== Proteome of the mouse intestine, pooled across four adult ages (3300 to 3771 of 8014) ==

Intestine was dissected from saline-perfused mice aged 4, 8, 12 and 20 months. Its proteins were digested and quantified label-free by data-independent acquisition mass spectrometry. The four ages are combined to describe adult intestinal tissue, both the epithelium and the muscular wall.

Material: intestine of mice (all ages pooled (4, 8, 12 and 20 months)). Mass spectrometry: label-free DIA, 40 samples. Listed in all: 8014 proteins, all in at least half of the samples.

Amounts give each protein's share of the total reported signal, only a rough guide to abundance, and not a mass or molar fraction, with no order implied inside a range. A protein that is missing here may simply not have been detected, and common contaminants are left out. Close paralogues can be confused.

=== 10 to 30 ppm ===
1600014C10Rik [A0A0U1RNT4]; A430005L14Rik [E9PUH0]; Abhd16a [Q9Z1Q2]; Abr [Q5SSL4]; Acox3 [Q9EPL9]; Actr1b [Q8R5C5]; Adgrg7 [Q8BM96]; Adprs [Q8CG72]; Ag2 [Q3UPL5]; Agfg1 [Q8K2K6]; Agk [Q9ESW4]; Alox15 [P39654]; Ank3 [G5E8K5]; Ankrd13a [Q80UP5]; Ano10 [Q8BH79]; Ap1m1 [P35585]; Apip [Q9WVQ5]; Araf [P04627]; Arfip2 [Q8K221]; Arid1a [A2BH40]; Asf1b [Q9DAP7]; Atxn2 [O70305].
Aup1 [P70295]; Bacc1 [Q9DCT6]; Bcl10 [Q9Z0H7]; Bcl2l13 [P59017]; Bet1 [O35623]; Bin2 [D3Z6Q9]; Birc6 [O88738]; Bri3bp [Q8BXV2]; Brox [Q8K2Q7]; C1galt1 [Q9JJ06]; C4b [P01029]; Camk2g [Q923T9]; Capn13 [Q3UW68]; Ccdc22 [Q9JIG7]; Ccdc51 [Q3URS9]; Ccdc91 [Q9D8L5]; Cd163 [Q2VLH6]; Cd93 [O89103]; Cdh13 [Q9WTR5]; Cdk11b [P24788]; Cds2 [Q99L43]; Ceacam20 [Q9D2Z1].
Celf2 [Q9Z0H4]; Ces1e [Q64176]; Cetn2 [Q9R1K9]; Cfh [P06909]; Chchd6 [Q91VN4]; Chmp4c [Q9D7F7]; Chrac1 [Q9JKP8]; Clasp1 [Q80TV8]; Clca3b [E9PUL3]; Clip1 [Q922J3]; Clpb [Q60649]; Cmc2 [Q8K199]; Cmpk2 [Q3U5Q7]; Cmtm6 [Q9CZ69]; Cmtr1 [Q9DBC3]; Cnot3 [Q8K0V4]; Cog3 [Q8CI04]; Cog7 [Q3UM29]; Col4a1 [P02463]; Col4a3 [Q9QZS0]; Coq3 [Q8BMS4]; Coq5 [Q9CXI0].
Cox7a2l [Q61387]; Cpq [Q9WVJ3]; Cpsf7 [Q8BTV2]; Cracd [Q5PR69]; Creld1 [Q91XD7]; Crmp1 [P97427]; Cryab [P23927]; Cryzl1 [Q921W4]; Cst3 [P21460]; Ctdsp1 [P58466]; Cul2 [Q9D4H8]; Cul3 [Q9JLV5]; Cul4a [Q3TCH7]; Cul5 [Q9D5V5]; Cyp4f40 [G3UW81]; D17h6s53e [Q9Z1R4]; Dab1 [P97318]; Dcaf8 [Q8N7N5]; Dcakd [Q8BHC4]; Dctpp1 [Q9QY93]; Dffa [O54786]; Dhdh [Q9DBB8].
Dnajb1 [Q9QYJ3]; Dnajb12 [Q9QYI4]; Dnm3 [Q8BZ98]; Dnmt1 [P13864]; Dock5 [B2RY04]; Dock7 [Q8R1A4]; Ebna1bp2 [Q9D903]; Edem3 [Q2HXL6]; Eef1e1 [Q9D1M4]; Elapor1 [A2AFS3]; Elp1 [Q7TT37]; Emc2 [Q9CRD2]; Emc3 [Q99KI3]; Emc7 [Q9EP72]; Enah [Q03173]; Enoph1 [Q8BGB7]; Enpp4 [Q8BTJ4]; Erc1 [Q99MI1]; Esrp1 [Q3US41]; Etv6 [P97360]; Exosc10 [P56960]; Exosc7 [Q9D0M0].
Exosc8 [Q9D753]; F13a1 [Q8BH61]; Fahd2a [Q3TC72]; Farp1 [F8VPU2]; Fbxo22 [Q78JE5]; Fcer1g [P20491]; Fdxr [Q61578]; Fkbp15 [Q6P9Q6]; Fmo4 [Q8VHG0]; Fndc3a [Q8BX90]; Frrs1 [A0A0G2JFP4]; Fryl [F8VQ05]; Fundc2 [Q9D6K8]; Fxn [O35943]; G6pc3 [Q6NSQ9]; Gaa [P70699]; Gal3st4 [E9Q7N6]; Galns [Q571E4]; Galnt3 [P70419]; Galt [Q03249]; Gatad2b [Q8VHR5]; Gba1 [P17439].
Gbp2b [A4UUI2]; Gcnt3 [Q5JCT0]; Gfap [P03995]; Glipr2 [Q9CYL5]; Glmp [Q9JHJ3]; Glul [P15105]; Gm11127 [A7VMS2]; Gm8909 [A7VMS6]; Gng10 [Q9CXP8]; Gnl1 [P36916]; Gnpda2 [Q9CRC9]; Golim4 [Q8BXA1]; Gopc [Q8BH60]; Gorasp1 [Q91X51]; Gpaa1 [Q9WTK3]; Gpkow [Q56A08]; Gramd2b [Q6PEM6]; Grcc10 [O35127]; Gsdme [Q9Z2D3]; Gstm7 [Q80W21]; Gtf2a1 [Q99PM3]; Gtf2b [P62915].
Gtf2f2 [Q8R0A0]; Gtf2i [Q9ESZ8]; H2-Q7 [P14429]; H6pd [Q8CFX1]; Hbs1l [Q69ZS7]; Hdac2 [P70288]; Hexim1 [Q8R409]; Hip1 [Q8VD75]; Hmbs [P22907]; Hmcn2 [A2AJ76]; Hnf4a [P49698]; Hnf4g [Q9WUU6]; Hook1 [Q8BIL5]; Hs1bp3 [Q3TC93]; Hspa13 [Q8BM72]; Hspb8 [Q9JK92]; Htatsf1 [Q8BGC0]; Htra2 [Q9JIY5]; Ifi211 [P0DOV1]; Igf2bp2 [Q5SF07]; Ighv6-3 [A0A075B5T2]; Ighv7-3 [A0A075B5R2].
Igkv1-135 [A0A0B4J1H7]; Igkv3-2 [A0A075B5P0]; Igkv4-57 [A0A0A6YYE7]; Igkv6-17 [P01633]; Igtp [Q9DCE9]; Inpp1 [P49442]; Inppl1 [Q6P549]; Ints1 [Q6P4S8]; Ipo4 [Q8VI75]; Ipo9 [Q91YE6]; Irag1 [Q9WUX5]; Irak4 [Q8R4K2]; Iscu [Q9D7P6]; Itgb3 [O54890]; Itih4 [A6X935]; Itih5 [Q8BJD1]; Jph2 [Q9ET78]; Jtb [O88824]; Kbtbd11 [Q8BNW9]; Kdelr1 [Q99JH8]; Kif13a [Q9EQW7]; Klc2 [O88448].
Ksr1 [Q61097]; Lama2 [Q60675]; Lancl2 [Q9JJK2]; Larp7 [Q05CL8]; Lclat1 [Q3UN02]; Leg1 [Q8C6C9]; Limd1 [Q9QXD8]; Lnpk [Q7TQ95]; Lrrc1 [Q80VQ1]; Lrrc19 [Q8BZT5]; Lrrc40 [Q9CRC8]; Lrrc57 [Q9D1G5]; Man1a2 [P39098]; Manba [Q8K2I4]; Map1s [Q8C052]; Map2k4 [P47809]; Map3k20 [Q9ESL4]; Map7d1 [A2AJI0]; Mcee [Q9D1I5]; Mcrip1 [Q3UGS4]; Mfn1 [Q811U4]; Mgat4a [Q812G0].
Mindy1 [Q76LS9]; Mmab [Q9D273]; Mmgt1 [Q8K273]; Mon2 [Q80TL7]; Mrc1 [Q61830]; Mrpl13 [Q9D1P0]; Mrpl14 [Q9D1I6]; Mrpl16 [Q99N93]; Mrpl22 [Q8BU88]; Mrpl23 [O35972]; Mrpl34 [Q99N91]; Mrpl4 [Q9DCU6]; Mrpl54 [Q9CPW3]; Mrpl55 [Q9CZ83]; Mrps17 [Q9CQE3]; Mrps21 [P58059]; Mrps25 [Q9D125]; Mrps26 [Q80ZS3]; Mrps7 [Q80X85]; Msh2 [P43247]; Msh6 [P54276]; Mtfr1l [Q9CWE0].
Mtm1 [Q9Z2C5]; Muc5ac [E9QAQ8]; Myo1e [E9Q634]; Naa50 [Q6PGB6]; Nadsyn1 [Q711T7]; Naip1 [Q9QWK5]; Nat2 [P50295]; Ncapd2 [Q8K2Z4]; Ncbp2 [Q9CQ49]; Nck1 [Q99M51]; Nck2 [O55033]; Ndufaf3 [Q9JKL4]; Nek7 [Q9ES74]; Nenf [Q9CQ45]; Neu1 [O35657]; Nfia [Q02780]; Ngly1 [Q9JI78]; Nherf2 [Q9JHL1]; Nherf4 [Q99MJ6]; Nhlrc3 [Q8CCH2]; Nln [Q91YP2]; Nlrp4c [Q3TKR3].
Nmnat3 [Q99JR6]; Nol4l [Q6DIB4]; Nop10 [Q9CQS2]; Nop2 [Q922K7]; Nrf1 [Q9WU00]; Nt5c3a [Q9D020]; Nubp1 [Q9R060]; Nudt2 [P56380]; Nudt7 [Q99P30]; Nup205 [A0A0J9YUD5]; Nup214 [Q80U93]; Nup35 [Q8R4R6]; Nup54 [Q8BTS4]; Nup85 [Q8R480]; Nup88 [Q8CEC0]; Ocm [P51879]; Odr4 [Q4PJX1]; Olfm4 [Q3UZZ4]; Opa3 [Q505D7]; Oplah [Q8K010]; Otud6b [Q8K2H2]; P2rx4 [Q9JJX6].
Paf1 [Q8K2T8]; Pafah2 [Q8VDG7]; Pakap [O54931]; Pals2 [Q9JLB0]; Pam16 [Q9CQV1]; Parp12 [Q8BZ20]; Parp14 [Q2EMV9]; Patj [Q63ZW7]; Pcm1 [Q9R0L6]; Pctp [P53808]; Pde3a [Q9Z0X4]; Pecr [Q99MZ7]; Pfkm [P47857]; Pigk [Q9CXY9]; Pithd1 [Q8BWR2]; Pkn1 [P70268]; Pkn2 [Q8BWW9]; Pla2g12b [Q99P27]; Plb1 [Q3TTY0]; Plekha5 [E9Q6H8]; Plin1 [Q8CGN5]; Plpp3 [Q99JY8].
Pmfbp1 [Q9WVQ0]; Poldip2 [Q91VA6]; Poldip3 [Q8BG81]; Polr2a [P08775]; Ppig [A2AR02]; Ppp1r14b [Q62084]; Ppp1r14d [Q7TT52]; Ppp1r2 [Q9DCL8]; Ppp1r3f [Q9JIG4]; Ppp1r9b [Q6R891]; Ppp2r5e [Q61151]; Ppp3cb [P48453]; Ppp6r2 [Q8R3Q2]; Prkaa2 [Q8BRK8]; Prkab2 [Q6PAM0]; Prkag1 [O54950]; Prkar2b [P31324]; Prodh [Q9WU79]; Prpf3 [Q922U1]; Prps1l1 [Q8C5R8]; Prr15l [Q8JZM2]; Prss32 [E9Q409].
Psmd10 [Q9Z2X2]; Ptk2 [P34152]; Ptk2b [Q9QVP9]; Ptk7 [Q8BKG3]; Ptpn1 [P35821]; Pus1 [Q9WU56]; Pvr [Q8K094]; Uncharacterized protein C2orf72 homolog (Q9CYS6); Qsox1 [Q8BND5]; Rab11fip3 [Q8CHD8]; Rab3a [P63011]; Rab3b [Q9CZT8]; Rab5b [P61021]; Ranbp3 [Q9CT10]; Raph1 [F2Z3U3]; Rbm12 [Q8R4X3]; Rbm26 [Q6NZN0]; Rcor1 [Q8CFE3]; Rdh16 [O54909]; Rdh16f1 [E9Q9P8]; Recql5 [Q8VID5]; Relch [Q148V7].
Rgn [Q64374]; Rhot2 [Q8JZN7]; Rnaseh2c [Q9CQ18]; Rnasel [Q05921]; Rnf7 [Q9WTZ1]; Rnmt [Q9D0L8]; Rp2 [Q9EPK2]; Rpa2 [Q62193]; Rpp25l [Q99JH1]; Rraga [Q80X95]; Rras2 [P62071]; Rrs1 [Q9CYH6]; Rufy1 [Q8BIJ7]; Sap30bp [Q02614]; Scaf4 [Q7TSH6]; Scamp3 [O35609]; Sdcbp2 [Q99JZ0]; Sdsl [Q8R238]; Sec16b [Q91XT4]; Sec24b [Q80ZX0]; Seh1l [Q8R2U0]; Sel1l [Q9Z2G6].
Selenoh [Q3UQA7]; Selenos [Q9BCZ4]; Sepsecs [Q6P6M7]; Serpina6 [Q06770]; Serpinf2 [Q61247]; Serping1 [P97290]; Sf3b6 [P59708]; Sgsh [Q9EQ08]; Sh3bp1 [P55194]; Siae [P70665]; Sidt2 [Q8CIF6]; Sin3a [Q60520]; Sirt2 [Q8VDQ8]; Skt [A2AQ25]; Slc34a2 [Q9DBP0]; Slc39a7 [Q31125]; Smarca4 [Q3TKT4]; Smarcb1 [Q9Z0H3]; Smarcc1 [P97496]; Smc4 [Q8CG47]; Smpdl3b [P58242]; Smtn [D3YVS1].
Snapin [Q9Z266]; Snrnp27 [Q8K194]; Sparc [P07214]; Spast [Q9QYY8]; Specc1l [Q2KN98]; Sphk2 [Q9JIA7]; Spryd4 [Q91WK1]; Sspn [Q62147]; Ssu72 [Q9CY97]; Stam2 [O88811]; Stard5 [Q9EPQ7]; Stat5b [P42232]; Stk10 [O55098]; Stk38 [Q91VJ4]; Strip1 [Q8C079]; Stx5 [Q8K1E0]; Sympk [Q80X82]; Syn1 [O88935]; Syp [Q62277]; Sypl [D6RFU9]; Syvn1 [Q9DBY1]; Tbc1d15 [Q9CXF4].
Tbcd [Q8BYA0]; Tcea3 [P23881]; Tcirg1 [Q9JHF5]; Tff2 [Q03404]; Tgtp2/Tgtp1 [Q3T9E4]; Them4 [Q3UUI3]; Thoc2 [B1AZI6]; Tigar [Q8BZA9]; Tiprl [Q8BH58]; Tmed3 [Q78IS1]; Tmem106a [Q8VC04]; Tmem160 [Q9D938]; Tmem41a [Q9D8U2]; Tmem70 [Q921N7]; Tmem87b [Q8BKU8]; Tmprss4 [Q8VCA5]; Tpmt [O55060]; Trnt1 [Q8K1J6]; Trpm4 [Q7TN37]; Tstd3 [Q9D0B5]; Ttc4 [Q8R3H9]; Tubb3 [Q9ERD7].
Tut7 [Q5BLK4]; Twf2 [Q9Z0P5]; Uba5 [Q8VE47]; Ubac2 [Q8R1K1]; Ube2b [P63147]; Ube2g1 [P62254]; Ube2j1 [Q9JJZ4]; Ube2l6 [Q9QZU9]; Ube2r2 [Q6ZWZ2]; Ube2v1 [Q9CZY3]; Ube3a [O08759]; Ubl7 [Q91W67]; Ubxn4 [Q8VCH8]; Ubxn7 [Q6P5G6]; Ugt2b17 [P17717]; Umps [P13439]; Use1 [Q9CQ56]; Usp39 [Q3TIX9]; Vcpip1 [Q8CDG3]; Vip [P32648]; Vkorc1l1 [Q6TEK5]; Vps51 [Q3UVL4].
Vtn [P29788]; Wdr33 [Q8K4P0]; Wfs1 [P56695]; Wnk1 [P83741]; Wtap [Q9ER69]; Xpo4 [Q9ESJ0]; Xpo5 [Q924C1]; Yipf4 [Q8C407]; Yme1l1 [O88967]; Zpr1 [Q62384].